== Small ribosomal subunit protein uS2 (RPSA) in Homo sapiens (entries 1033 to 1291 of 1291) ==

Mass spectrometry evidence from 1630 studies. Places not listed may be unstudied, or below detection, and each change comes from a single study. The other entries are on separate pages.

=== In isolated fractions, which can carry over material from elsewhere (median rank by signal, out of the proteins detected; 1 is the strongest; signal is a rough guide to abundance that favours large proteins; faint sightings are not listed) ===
SK-OV-3 cells, extracellular vesicles | no. 160 of 1200 (1 study)
A549 cells, culture medium | no. 250 of 2900 (2 studies, 240 to 260)
natural killer cells, extracellular vesicles | no. 120 of 700 (1 study)
liver, low-speed pellet | no. 280 of 3600 (1 study)
HPDE6-C7 cells, cell-derived extracellular matrix | no. 110 of 570 (1 study)
Caco-2 cells, culture medium | no. 220 of 2100 (2 studies, 210 to 220)
MRC-5 cells, membranes | no. 200 of 1800 (2 studies, 200 to 210)
Caco-2 cells, extracellular vesicles | no. 200 of 1700 (1 study)
breast cancer cell lines, culture medium | no. 190 of 1500 (1 study)
brain microvascular endothelial cells, extracellular vesicles (Homo sapiens with Escherichia coli) | no. 170 of 1200 (1 study)
Man-13 embryonic stem cells, culture medium | no. 240 of 2300 (1 study)
K562 cells, NP-40-soluble fraction | no. 370 of 5400 (1 study)
regulatory T cells, extracellular vesicles | no. 150 of 840 (1 study)
MT-2 cells, culture medium (Homo sapiens with human T-lymphotropic virus 1) | no. 150 of 830 (1 study)
HepG2 cells, culture medium | no. 180 of 1100 (1 study)
MIA PaCa-2 cells, culture medium | no. 270 of 2600 (2 studies, 140 to 400)
H522 cells, culture medium | no. 190 of 1300 (1 study)
MOLM-13 cells, mitochondria | no. 250 of 2100 (1 study)
SW480 cells, culture medium | no. 330 of 3700 (2 studies, 190 to 470)
NLF cells, plasma membrane | no. 360 of 4300 (1 study)
DiFi cells, extracellular nanoparticles | no. 200 of 1300 (1 study)
IMR-90 cells, lysosomes | no. 200 of 1300 (1 study)
HPDE cells, culture medium | no. 240 of 2000 (1 study)
LAPC-4 cells, extracellular vesicles | no. 410 of 5600 (1 study)
SH-SY5Y cells, plasma membrane | no. 380 of 4600 (1 study)
SW480 cells, extracellular vesicles | no. 230 of 1600 (2 studies, 170 to 280)
HL-60 cells, SMA-resistant membranes | no. 210 of 1400 (1 study)
K562 cells, extracellular vesicles | no. 240 of 1700 (2 studies, 89 to 390)
HBEC3-KT cells, culture medium | no. 120 of 460 (1 study)
LS1034 cells, culture medium | no. 440 of 5700 (1 study)
fetal cortex cerebroids, soluble ECM fraction | no. 310 of 2800 (1 study)
JEG-3 cells, extracellular vesicles (Homo sapiens with Zika virus) | no. 240 of 1600 (1 study)
SK-N-BE(2)-C cells, plasma membrane | no. 420 of 4900 (1 study)
A549 cells, early endosomes (Homo sapiens with Influenza A virus) | no. 520 of 7400 (1 study)
colorectal cancer cell lines, culture medium | no. 390 of 4100 (1 study)
amniotic fluid, extracellular vesicles | no. 390 of 4100 (2 studies, 300 to 480)
MDA-MB-231 cells, culture medium | no. 300 of 2300 (4 studies, 160 to 460)
retina, RIPA buffer extract | no. 410 of 4600 (1 study)
myotubes, culture medium | no. 300 of 2500 (1 study)
L363 cells, cell surface | no. 330 of 3000 (1 study)
skin, cellular extract | no. 240 of 1500 (1 study)
KM12L4a cells, culture medium | no. 320 of 2700 (1 study)
HEK293T cells, mitochondria | no. 330 of 2800 (3 studies, 230 to 720)
HL-60 cells, nucleus | no. 250 of 1600 (2 studies, 160 to 340)
lung cancer cell lines, culture medium | no. 400 of 4100 (1 study)
JEG-3 cells, extracellular vesicles | no. 260 of 1600 (1 study)
cardiac progenitor cells, extracellular vesicles | no. 200 of 1100 (1 study)
NALM-6 cells, SMA-resistant membranes | no. 150 of 580 (1 study)
gastric mucus, mucus | no. 200 of 970 (1 study)
K562 cells, lysosomal insoluble fraction | no. 390 of 3600 (1 study)
myeloma cell lines, cell surface | no. 190 of 850 (1 study)
NCCIT cells, membranes | no. 380 of 3400 (1 study)
SUIT-2 cells, culture medium | no. 280 of 1900 (1 study)
iPSC-derived cardiac fibroblast matrix, decellularized extracellular matrix | no. 510 of 5700 (1 study)
bronchoalveolar lavage fluid, depleted of abundant proteins | no. 280 of 1700 (1 study)
iPSC-derived cortical neurons, insoluble fraction | no. 390 of 3200 (1 study)
MDA-MB-468 cells, culture medium | no. 340 of 2400 (1 study)
HEK293T cells, culture medium | no. 270 of 1600 (1 study)
trophectoderm stem cells, cell surface | no. 220 of 1000 (1 study)
liver, RIPA-soluble fraction | no. 330 of 2200 (1 study)
IMR-5 cells, plasma membrane | no. 470 of 4500 (1 study)
cancer-associated fibroblasts, culture medium | no. 450 of 4100 (1 study)
brain, extracellular matrix | no. 250 of 1200 (1 study)
HepaRG cells, culture medium | no. 180 of 640 (1 study)
monocyte-derived macrophages, culture medium | no. 220 of 930 (1 study)
dermis, salt-extractable matrix | no. 180 of 640 (1 study)
T-47D cells, extracellular vesicles | no. 190 of 690 (1 study)
glioblastoma cells, culture medium | no. 350 of 2300 (2 studies, 320 to 380)
A549 cells, late endosomes (Homo sapiens with Influenza A virus) | no. 620 of 7200 (1 study)
fibroblasts, culture medium | no. 270 of 1300 (1 study)
PANC-1 cells, culture medium | no. 360 of 2200 (2 studies, 310 to 410)
HEK293 cells, mitochondria | no. 430 of 3100 (6 studies, 160 to 930)
fibroblasts, nucleus | no. 630 of 6600 (1 study)
H1703 cells, culture medium | no. 260 of 1100 (1 study)
fibroblasts, nucleus (Homo sapiens with Murine respirovirus) | no. 660 of 6600 (1 study)
RL95-2 cells, extracellular vesicles | no. 310 of 1400 (1 study)
SU-DHL-5 cells, chromatin | no. 480 of 3400 (1 study)
PLB-985 cells, extracellular vesicles | no. 320 of 1500 (1 study)
NCI-H2081 cells, culture medium | no. 310 of 1400 (1 study)
mesenchymal stromal cells, extracellular vesicles | no. 390 of 2200 (1 study)
ascites, extracellular vesicles | no. 330 of 1600 (2 studies, 300 to 370)
ASC52telo cells, extracellular vesicles | no. 520 of 3700 (1 study)
OVCAR-8 cells, cell surface | no. 310 of 1300 (1 study)
LN-308 cells, culture medium | no. 280 of 1100 (1 study)
brain white matter, myelin | no. 580 of 4600 (1 study)
HEK293T cells, lysosomes | no. 460 of 2700 (1 study)
PLB-985 cells, extracellular vesicles (Homo sapiens with Aspergillus fumigatus) | no. 340 of 1500 (1 study)
circulating angiogenic cells, culture medium | no. 300 of 1100 (1 study)
RPE1 cells, chromatin | no. 620 of 4600 (1 study)
H2228 cells, culture medium | no. 330 of 1300 (1 study)
KOPN-8 cells, cell surface | no. 420 of 2100 (1 study)
neuroblastoma xenograft, plasma membrane | no. 600 of 4300 (1 study)
breast cancer bone metastatic cells, Dact1 condensates | no. 300 of 1100 (1 study)
U2OS cells, SDS-insoluble fraction | no. 290 of 1000 (1 study)
K562 cells, mitochondria | no. 520 of 3100 (1 study)
HS-5 cells, culture medium | no. 410 of 1900 (1 study)
T128 cells, cell surface | no. 500 of 2800 (1 study)
pancreatic cancer cell lines, nucleus | no. 500 of 2800 (1 study)
AMO-1 cells, cell surface | no. 490 of 2600 (3 studies, 170 to 900)
HCT116 cells, mitochondria | no. 500 of 2700 (1 study)
HEK293T cells, microsomes | no. 780 of 6400 (1 study)
myeloma plasma cells, cell surface | no. 440 of 2000 (1 study)
BxPC-3 cells, culture medium | no. 500 of 2600 (1 study)
Kelly cells, plasma membrane | no. 580 of 3400 (1 study)
adipocytes, culture medium | no. 400 of 1600 (1 study)
spinal cord, synaptoneurosomes | no. 760 of 5500 (1 study)
SK-N-AS cells, plasma membrane | no. 680 of 4400 (1 study)
BEL-1 cells, cell surface | no. 500 of 2300 (1 study)
SH-SY5Y cells, mitochondria | no. 570 of 3000 (1 study)
dental pulp stem cells, culture medium | no. 510 of 2300 (1 study)
adipocytes, mitochondria | no. 500 of 2000 (1 study)
MM.1S cells, cell surface | no. 610 of 2900 (1 study)
pancreatic cancer cell lines, cell surface | no. 670 of 3600 (1 study)
EBV B lymphoblastoid cells, cell surface | no. 610 of 2700 (1 study)
ARH-77 cells, cell surface | no. 580 of 2500 (1 study)
liver, RIPA-insoluble fraction | no. 460 of 1600 (1 study)
BV-173 cells, cell surface | no. 590 of 2500 (1 study)
ARPE-19 cells, extracellular vesicles | no. 500 of 1700 (1 study)
angular gyrus, Sarkosyl-soluble fraction | no. 770 of 4000 (1 study)
fibroblasts, cytosol | no. 970 of 6100 (1 study)
PANC-1 cells, extracellular vesicles | no. 630 of 2500 (1 study)
trophectoderm stem cells, nanovesicles | no. 580 of 2100 (1 study)
RS4;11 cells, cell surface | no. 650 of 2600 (1 study)
RPMI 8226 cells, cell surface | no. 690 of 2900 (2 studies, 620 to 760)
fibroblasts, cytosol (Homo sapiens with Murine respirovirus) | no. 1000 of 5900 (1 study)
RKO cells, culture medium | no. 650 of 2200 (1 study)
HAP1 cells, nucleus | no. 720 of 2400 (1 study)
glioblastoma cells, mitochondria-associated membranes | no. 1300 of 7500 (1 study)
white matter, extracellular vesicles | no. 910 of 3500 (1 study)
angular gyrus, sarkosyl-insoluble fraction | no. 1500 of 7500 (1 study)
cerebral cortex, synaptoneurosomes | no. 1300 of 5400 (1 study)
retinal pigment epithelium, mitochondria-enriched fraction | no. 1200 of 4100 (1 study)
metastatic melanoma tissue, extracellular vesicles | no. 1600 of 6000 (1 study)
Huh7 cells, cytoplasm | no. 1600 of 5700 (1 study)

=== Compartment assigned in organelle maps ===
ribosome | Flp-In 293 cells, U2OS cells, THP-1 cells, iNeurons, CFBE41o- cells

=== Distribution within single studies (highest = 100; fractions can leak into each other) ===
KOPN-8 cells cell surface 100, BEL-1 cells cell surface 71, EBV B lymphoblastoid cells cell surface 63, RS4;11 cells cell surface 59, down to SEM cells cell surface 29
SU.86.86 cells 100, COR-L24 cells 60, KYSE-270 cells 56, TT cells 41
SK-BR-3 cells membranes 100, PNT2 cells membranes 37, Caco-2 cells membranes 24
fractions of trophectoderm stem cells: whole 100, extracellular vesicles 44, nanovesicles 10
fractions of HEK293T cells: microsomes 100, whole 68, SEC61b-positive ER membrane vesicles 36
fractions of MDA-MB-231 cells: small extracellular vesicles 100, blebbisomes 67, large extracellular vesicles 47, motile vesicles 40

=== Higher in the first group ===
PeS-9 (4 µM, 48 h) vs DMSO vehicle, in human 22Rv1 prostate cancer cells: 1.8-fold (n=3)
SARS-CoV-2 infection (24 h) vs mock, in human Calu-3 cells: 1.4-fold (n=3)
V8 protease (24 h) vs vehicle control, in culture medium of human HaCaT keratinocytes: 2.4-fold (n=5)
GTPBP8 knockout vs wild type, in mitochondria isolated from human HEK293 cells: 1.8-fold (n=3)
MG132 vs DMSO in cysteine-free medium, in human HEK293T cells: 2.2-fold (n=4)
Zika virus infection vs mock, in empty-vector control cells, in human Huh7.5 hepatoma cells transduced with lentivirus: 1.7-fold (n=4)
dengue virus 2 infection vs mock, in empty-vector control cells, in human Huh7.5 hepatoma cells transduced with lentivirus: 1.7-fold (n=5)
aneurysm tissue without thrombus vs control aorta, in infrarenal abdominal aorta tissue from human adults: 1.6-fold (n=5)
JC polyomavirus infection (day 28) vs mock infection, in small extracellular vesicles from the supernatant of human iPSC-derived astrocytes: 2.2-fold (n=4)
chronic BRAF-inhibitor resistant vs parental, both DMSO-treated, in human K029A melanoma cells: 1.3-fold (n=3)
polyomavirus BK nephropathy vs stable graft function control, in formalin-fixed paraffin-embedded kidney transplant biopsies from patients: 3.6-fold (n=5, technical repeats)
diabetic kidney disease vs non-diseased kidney, in formalin-fixed paraffin-embedded kidney explant tissue from humans: 1.7-fold (n=5)
lung adenocarcinoma vs matched adjacent normal lung, in surgically resected lung tissue from lung adenocarcinoma patients: 1.6-fold (n=22)
formalin-fixed paraffin-embedded vs fresh frozen preservation, in WHO grade I meningioma tumour tissue from patients: 4-fold (n=8)
wild-type COX4I1 cDNA vs empty vector, in mitochondria isolated from COX4I1-knockout human MOLM-13 leukemia cells: 1.3-fold (n=3)
interleukin-4 (M2a polarisation) vs M-CSF-only control, in surface proteins of human monocyte-derived macrophages differentiated in culture from CD14+ blood monocytes: 2.6-fold (n=2)
48 h after enzymatic dissociation vs undissociated monolayer, in human induced pluripotent stem cell-derived retinal pigment epithelium monolayers: 1.4-fold (n=3)

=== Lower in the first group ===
prototypic OROV BeAn infection vs mock, in brain organoids derived from human induced pluripotent stem cells: 1.7-fold (n=3)
day 70 vs day 0 of differentiation, in human cerebral organoids derived from stem cells: 1.4-fold (n=4)
day 120 vs day 0 of differentiation, in human cerebral organoids derived from stem cells: 1.5-fold (n=4)
L37AY40A mutant anastellin (30 µM, 24 h) vs untreated, in conditioned basal media from primary human coronary artery smooth muscle cells: 3.6-fold (n=3)
cortical organoids (IDMA medium) vs undifferentiated iPSCs, in 10-week cortical organoids differentiated from human induced pluripotent stem cells vs human induced pluripotent stem cells (UCLiOO017-A-1 line): 2.2-fold (n=3)
cortical organoids (BrainPhys medium) vs undifferentiated iPSCs, in 10-week cortical organoids differentiated from human induced pluripotent stem cells vs human induced pluripotent stem cells (UCLiOO017-A-1 line): 2.1-fold (n=3)
STM METTL3 inhibitor vs DMSO, in cultured human cells: 1.3-fold (n=4)
30 days of differentiation vs undifferentiated stem cells, in human neocortex-derived neuroepithelial stem cell cultures: 1.6-fold (n=3)
60 days of differentiation vs undifferentiated stem cells, in human neocortex-derived neuroepithelial stem cell cultures: 1.9-fold (n=3)
90 days of differentiation vs undifferentiated stem cells, in human neocortex-derived neuroepithelial stem cell cultures: 2.5-fold (n=3)
120 days of differentiation vs undifferentiated stem cells, in human neocortex-derived neuroepithelial stem cell cultures: 1.9-fold (n=2)
embryoid bodies vs iPSCs, in embryoid bodies differentiated from human hi12 iPSCs vs human hi12 induced pluripotent stem cells: 1.3-fold (n=3)
embryoid body differentiation vs undifferentiated stem cells, in embryoid bodies differentiated from human H9 embryonic stem cells vs human H9 embryonic stem cells: 1.3-fold (n=3)
embryoid body differentiation vs undifferentiated stem cells, in embryoid bodies differentiated from human HS980 embryonic stem cells vs human HS980 embryonic stem cells: 1.3-fold (n=3)
Barrett's esophagus vs normal esophagus, in esophageal biopsies from humans: 1.6-fold (n=5)
neoplastic parenchyma vs histologically healthy acinar parenchyma, in microdissected parenchymal regions of pancreas from pancreatic ductal adenocarcinoma patients: 2.6-fold (n=9)
HSV-1 RF (3 h) vs mock, in nuclear fraction of primary human foreskin fibroblasts: 1.6-fold (n=3)
heat shock vs control, in crude chromatin fraction of human HEK293 cells: 2.1-fold (n=3)
MRPS31 knockout vs wild type, in human HEK293 cells: 1.5-fold (n=4)
day 12 of hepatogenic differentiation vs day 0 undifferentiated, in human induced pluripotent stem cells undergoing hepatogenic differentiation: 1.9-fold (n=4)
day 12 of HC3X differentiation vs day 0 undifferentiated, in human induced pluripotent stem cells undergoing hepatogenic differentiation: 2-fold (n=4)
day 20 of HC3X differentiation vs day 0 undifferentiated, in human induced pluripotent stem cells undergoing hepatogenic differentiation: 2.4-fold (n=4)
induced hepatocytes vs iPSCs, both control, in induced hepatocytes differentiated from human iPSCs in culture vs human induced pluripotent stem cells: 1.6-fold (n=5)
Ngn2-induced neurons (18 days) vs hiPSCs, in human hiPSC-derived Ngn2-induced neurons vs human hiPSCs: 4.7-fold (n=2)
day 4 vs day 0 of neuronal differentiation, in H9 human embryonic stem cells differentiating into induced neurons by NGN2 induction: 1.3-fold (n=2)
day 6 vs day 0 of neuronal differentiation, in H9 human embryonic stem cells differentiating into induced neurons by NGN2 induction: 1.4-fold (n=2)
day 8 vs day 0 of neuronal differentiation, in H9 human embryonic stem cells differentiating into induced neurons by NGN2 induction: 1.3-fold (n=2)
day 10 vs day 0 of neuronal differentiation, in H9 human embryonic stem cells differentiating into induced neurons by NGN2 induction: 1.5-fold (n=2)
day 12 vs day 0 of neuronal differentiation, in H9 human embryonic stem cells differentiating into induced neurons by NGN2 induction: 1.5-fold (n=2)
9 days of differentiation vs undifferentiated iPSCs, in human iPSC-derived NGN2-induced glial-free excitatory neurons (igNeurons) differentiated from iPSCs: 2.8-fold (n=3)
day 40 neurons vs undifferentiated iPSCs, in human iPSC-derived NGN2-induced glial-free excitatory neurons (igNeurons) differentiated from iPSCs: 4.4-fold (n=3)
day 7 of neuronal induction vs undifferentiated iPSCs, in human iPSC-derived cells carrying doxycycline-inducible NGN2, cultured feeder-free: 2.4-fold (n=3)
day 14 of neuronal induction vs undifferentiated iPSCs, in human iPSC-derived cells carrying doxycycline-inducible NGN2, cultured feeder-free: 2.8-fold (n=3)
day 60 vs day 5 of maturation, wild type, in human iPSC-derived cardiomyocytes: 2.1-fold (n=3)
day 17 of differentiation vs day 0, in human induced pluripotent stem cells differentiated into keratinocytes in culture: 2-fold (n=5)
day 3 of neuronal differentiation vs undifferentiated iPSCs, in human KOLF2.1J iPSCs differentiated into neurons in culture: 1.5-fold (n=5)
day 7 of neuronal differentiation vs undifferentiated iPSCs, in human KOLF2.1J iPSCs differentiated into neurons in culture: 2.9-fold (n=5)
day 10 of neuronal differentiation vs undifferentiated iPSCs, in human KOLF2.1J iPSCs differentiated into neurons in culture: 2.4-fold (n=5)
day 14 of neuronal differentiation vs undifferentiated iPSCs, in human KOLF2.1J iPSCs differentiated into neurons in culture: 2.5-fold (n=5); this study has 2 more such comparisons
day 5 vs day 0 of doxycycline-induced NGN3 differentiation, in human NGN3-inducible iPSC-derived neurons (NGN3m line) differentiated in culture: 1.7-fold (n=3)
day 4 of differentiation vs day 0 iPSCs, in human Ff-I01 iPSCs differentiated into hepatocyte-like cells in 2D culture: 1.3-fold (n=2)
day 7 of differentiation vs day 0 iPSCs, in human Ff-I01 iPSCs differentiated into hepatocyte-like cells in 2D culture: 2-fold (n=3)
day 9 of differentiation vs day 0 iPSCs, in human Ff-I01 iPSCs differentiated into hepatocyte-like cells in 2D culture: 1.7-fold (n=3)
day 11 of differentiation vs day 0 iPSCs, in human Ff-I01 iPSCs differentiated into hepatocyte-like cells in 2D culture: 1.9-fold (n=3); this study has 3 more such comparisons
differentiation day 1 (24 h) vs proliferating myoblasts (day -1), in immortalized human KM155C25 skeletal muscle satellite cells: 1.4-fold (n=3)
differentiation day 2 (48 h) vs proliferating myoblasts (day -1), in immortalized human KM155C25 skeletal muscle satellite cells: 1.3-fold (n=3)
differentiation day 3 (72 h) vs proliferating myoblasts (day -1), in immortalized human KM155C25 skeletal muscle satellite cells: 1.6-fold (n=3)
differentiation day 4 (96 h) vs proliferating myoblasts (day -1), in immortalized human KM155C25 skeletal muscle satellite cells: 1.8-fold (n=3)
day 15 of differentiation vs day 0, wild type, in human LUHMES cells differentiated towards neurons in culture: 2.3-fold (n=3)
3T3-L1A-derived extracellular vesicles (2 µg/ml, 48 h) vs untreated, in human MCF-7 breast cancer cells: 1.5-fold (n=9)
palbociclib (7 days) vs DMSO, in serum-containing medium, in human MDA-MB-231 breast cancer cells: 1.7-fold (n=2)
palbociclib (7 days) vs DMSO, serum-free medium for the last 24 h, in human MDA-MB-231 breast cancer cells: 1.3-fold (n=3)
MDA-MB-231 triple-negative breast cancer cells vs non-tumorigenic MCF-10A cells, in human MDA-MB-231 breast cancer cells vs human MCF-10A breast epithelial cells: 1.5-fold (n=9)
differentiation time point 10 vs time point 1, in human iPSC-derived patterned motor neurons: 2.1-fold (n=2)
day 21 neural stem cells vs day 0 iPSCs, in 3D neural stem cell spheroids derived from human SBAD2 iPSCs by neural induction vs human SBAD2 induced pluripotent stem cells: 1.6-fold (n=5)
pancreatic ductal adenocarcinoma vs normal, in formalin-fixed paraffin-embedded pancreas tissue from people: 2.6-fold (n=9)
500 nM brequinar (7 days) vs DMSO, in human PaTu-8902 pancreatic cancer cells: 1.4-fold (n=3)
5 uM brequinar (7 days) vs DMSO, in human PaTu-8902 pancreatic cancer cells: 2.1-fold (n=3)
5 uM brequinar (24 h) vs DMSO, in human PaTu-8988T pancreatic cancer cells: 1.5-fold (n=3)
day 3 vs day 0 of neuronal induction, 2D culture, in human ReNcell neural stem cells differentiated into neurons: 1.4-fold (n=2)
day 8 vs day 0 of neuronal induction, 2D culture, in human ReNcell neural stem cells differentiated into neurons: 1.8-fold (n=2)
day 18 vs day 0 of neuronal induction, 2D culture, in human ReNcell neural stem cells differentiated into neurons: 1.7-fold (n=2)
retinoic acid in 10% FBS for 6 days vs undifferentiated, in human SH-SY5Y neuroblastoma cells: 1.7-fold (n=3)
retinoic acid in 3% FBS for 6 days vs undifferentiated, in human SH-SY5Y neuroblastoma cells: 1.5-fold (n=3)
2 days after wounding vs 1 day after wounding, in full-thickness skin biopsies from leg wounds of healthy older adults: 1.8-fold (n=14)
500 nM decitabine vs untreated, in human SKOV3-IP1 ovarian cancer cells: 1.7-fold (n=3)
periprosthetic joint infection vs non-infectious arthroplasty failure, in sonicate fluid from arthroplasty components removed at revision surgery from people: 1.8-fold (n=24)
oxaliplatin vs untreated, both with scramble siRNA, in human SW620 colorectal cancer cells: 3-fold (n=3)
oxaliplatin vs untreated, both with OGT knockdown, in human SW620 colorectal cancer cells: 3-fold (n=3)
M1 polarisation (IFN-γ and LPS) vs unpolarised M0, in serum-free conditioned medium from PMA-differentiated human THP-1 macrophages: 1.6-fold (n=3)
DON plus prostratin vs untreated, in human U1 promonocytic cells latently infected with HIV-1: 1.4-fold (n=3)
reconditioning with whole blood vs decellularized, in tissue-engineered human veins: 1.6-fold (n=15)

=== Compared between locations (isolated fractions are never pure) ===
milk fat globule membrane fraction vs intact milk fat globules, in washed milk fat globules from human breast milk: 2.2-fold lower (n=12)
P1 subpopulation vs unfractionated bulk sEVs, in Homo sapiens cardiac progenitor cells extracellular vesicles: 1.8-fold lower (n=4)
P1 vs P2 subpopulation, in small extracellular vesicles from human cardiac progenitor cell cultures, SEC-separated: 1.5-fold lower (n=4)
nucleus vs cytosol, resting cells, in Homo sapiens CD4+ T cells: 2.7-fold lower (n=3)
membrane/organelle fraction vs cytosol, resting cells, in Homo sapiens CD4+ T cells: 2.7-fold lower (n=3)
artery vs adjacent parenchyma, non-demented control, in Homo sapiens: 2.5-fold higher (n=4)
nucleus vs cytoplasm in mock-infected cells, in Homo sapiens cultured cells: 1.6-fold higher (n=4)
supermeres vs extracellular vesicle pellet, 2D culture, in conditioned medium of human DiFi colorectal cancer cells: 4.6-fold lower (n=3)
fibroblastic foci vs IPF alveoli, in laser-capture microdissected formalin-fixed lung tissue from humans: 1.7-fold lower (n=12)
nuclear vs cytoplasmic fraction, mock-infected, in Homo sapiens foreskin fibroblasts: 3.4-fold lower (n=3)
nuclear fraction vs cytoplasmic fraction, in Homo sapiens HEK293F cells: 3-fold lower (n=4)
microsomes vs cell lysate, in human HEK293T cells expressing cleavable epitope-tagged SEC61b: 1.4-fold higher (n=3)
neurites vs somata, wild-type ZNF804A, in Homo sapiens iPSC-derived cortical neurons: 1.9-fold lower (n=5)
liver sinusoidal endothelial cells vs hepatocytes, in Homo sapiens: 1.6-fold lower (n=3)
MoVes vs small EVs, in extracellular vesicles from human MDA-MB-231 breast cancer cells: 2.4-fold lower (n=3)
nucleus vs whole cell input, in human neural stem cells: 1.7-fold lower (n=4)
nucleus vs cytosol, in human neural stem cells: 1.8-fold lower (n=4)
hSYN1::dTomato+ neurons vs SOX2::EGFP+ progenitors at day 40, in Homo sapiens: 1.3-fold lower (n=3)
islets vs exocrine tissue, non-pregnant, in Homo sapiens: 2.6-fold lower (n=6)
spinal cord vs cerebral cortex, in formalin-fixed paraffin-embedded mid-gestation human fetal brain tissue (14-16 gestational weeks): 1.8-fold lower (n=6)
small extracellular vesicles vs cell lysate, in human SW480 colorectal cancer cells: 3.5-fold lower (n=3)
large extracellular vesicles vs cell lysate, in human SW480 colorectal cancer cells: 2.6-fold lower (n=3)
small extracellular vesicles vs cell lysate, in human SW620 colorectal cancer cells: 15-fold lower (n=3)
large extracellular vesicles vs cell lysate, in human SW620 colorectal cancer cells: 3-fold lower (n=3)
extruded nanovesicles vs whole cell lysate, in Homo sapiens trophectoderm stem cells: 11-fold lower (n=5)
extracellular vesicles vs whole cell lysate, in Homo sapiens trophectoderm stem cells: 2-fold lower (n=6)

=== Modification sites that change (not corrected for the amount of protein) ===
S2 phosphorylation (P08865): 10% serum (10 min) vs untreated, in human ML-1 cells: 6.3-fold lower (n=4)
Y139 phosphorylation (P08865): 10% serum (10 min) vs untreated, in human BT-474 cells: 3.8-fold lower (n=4)
Y139 tyrosine phosphorylation (P08865): 3-IB-PP1 (15 min) vs DMSO, in human TMD8 B-cell lymphoma cells expressing analog-sensitive CSK-T266G: 1.6-fold lower (n=2)